== Escherichia coli crl (Sigma factor-binding protein Crl) ==

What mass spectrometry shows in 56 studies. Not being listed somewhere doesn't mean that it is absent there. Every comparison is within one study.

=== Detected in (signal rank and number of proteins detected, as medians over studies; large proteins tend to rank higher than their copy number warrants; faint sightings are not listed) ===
* cultured cells (Escherichia coli with Escherichia virus T7); no. 410 of 2700 (1 study)
* biofilm; no. 430 of 2100 (2 studies, 130 to 730)
* cultured cells (Escherichia coli with Escherichia phage hildybeyeler); no. 590 of 2400 (1 study)
* cultured cells; no. 540 of 1900 (47 studies, middle half 430 to 710)
* cultured cells (Escherichia coli with Piromyces finnis); no. 530 of 1600 (1 study)
* biofilm (Proteus mirabilis with Escherichia coli with Enterococcus faecalis); no. 2600 of 5700 (1 study)
* biofilm (Proteus mirabilis with Escherichia coli); no. 2500 of 5300 (1 study)

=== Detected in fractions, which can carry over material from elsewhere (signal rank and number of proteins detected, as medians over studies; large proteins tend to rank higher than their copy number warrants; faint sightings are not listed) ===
* cultured cells, protein aggregates; no. 130 of 2400 (1 study)
* cultured cells, soluble fraction; no. 270 of 2100 (1 study)
* cultured cells, insoluble fraction; no. 630 of 2100 (1 study)

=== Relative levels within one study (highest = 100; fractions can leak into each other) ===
* fractions of cultured cells: Tris-soluble fraction 100, Tris/SDS-soluble fraction 47, Tris/Triton X-100-soluble fraction 37

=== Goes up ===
* L31 deletion vs wild type — Escherichia coli K-12 MG1655 cells — 2.9x (n=3)
* editing-deficient IleRS vs wild-type IleRS, both with clpB deletion and valine added — Escherichia coli K-12 cells — 2.2x (n=4)
* valine added vs no addition, editing-deficient IleRS with clpB deletion — Escherichia coli K-12 cells — 1.8x (n=4)
* norvaline added vs no addition, editing-deficient IleRS with clpB deletion — Escherichia coli K-12 cells — 1.8x (n=4)
* valine added vs no addition, editing-deficient IleRS — Escherichia coli K-12 cells — 1.7x (n=4)
* norvaline added vs no addition, editing-deficient IleRS — Escherichia coli K-12 cells — 1.8x (n=4)
* aerobic vs anaerobic growth, wild type — uropathogenic Escherichia coli CFT073 cells grown in MOPS glucose minimal medium — 6.4x (n=3)
* aerobic vs anaerobic growth, wild type — Escherichia coli K-12 MG1655 cells grown in MOPS glucose minimal medium — 5.3x (n=3)
* 5x rnpA49 amplification vs rnpA49 parent, both at 30 C — Escherichia coli K-12 MG1655 cultures — 1.4x (n=2)

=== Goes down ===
* pta mutant vs wild type — Escherichia coli cells — 1.7x (n=3)
* periplasmic hGH production (Hbp signal peptide) vs empty vector — Escherichia coli W3110 Δrha cells carrying a rhamnose-inducible expression vector, grown in LB — quantified only in empty vector (n=3)
* periplasmic hGH production (PhoA signal peptide) vs empty vector — Escherichia coli W3110 Δrha cells carrying a rhamnose-inducible expression vector, grown in LB — quantified only in empty vector (n=3)
* hfq deletion vs wild type — Escherichia coli K-12 MG1655 cells grown in Gutnick minimal medium and nitrogen-starved for 24 h — 6.1x (n=3)
* nitroxoline-resistant mutant M1 vs wild type — Escherichia coli ATCC 25922 grown to early stationary phase in Mueller-Hinton broth — 2.4x (n=4)
* nitroxoline-resistant mutant M7 vs wild type — Escherichia coli ATCC 25922 grown to early stationary phase in Mueller-Hinton broth — 2.3x (n=4)
* nitroxoline-resistant mutant M10 vs wild type — Escherichia coli ATCC 25922 grown to early stationary phase in Mueller-Hinton broth — 2x (n=4)
* evolved K4Me1 vs K4e parental strain, during mevalonate production — engineered formatotrophic Escherichia coli K4 strains carrying the mevalonate pathway plasmid — 3.3x (n=4)
* evolved K4Me2 vs K4e parental strain, during mevalonate production — engineered formatotrophic Escherichia coli K4 strains carrying the mevalonate pathway plasmid — 2.1x (n=4)
* Resc4 expression vs natural metC expression — soluble fraction of E. coli delta metC cells grown in minimal medium to stationary phase — 1.7x (n=3)

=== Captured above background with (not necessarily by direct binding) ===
* RpoB-SPA pull-down vs untagged K12 mock pull-down — anti-FLAG pull-downs from Escherichia coli K12 lysate with TEV elution — 400x (n=3, technical repeats)

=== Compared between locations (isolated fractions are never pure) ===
* Tris/Triton X-100-soluble fraction vs Tris-soluble fraction — Escherichia coli K-12 MG1655 cells grown in LB to early stationary phase — 1.7x lower (n=3)
* Tris/SDS-soluble fraction vs Tris-soluble fraction — Escherichia coli K-12 MG1655 cells grown in LB to early stationary phase — 2.1x lower (n=3)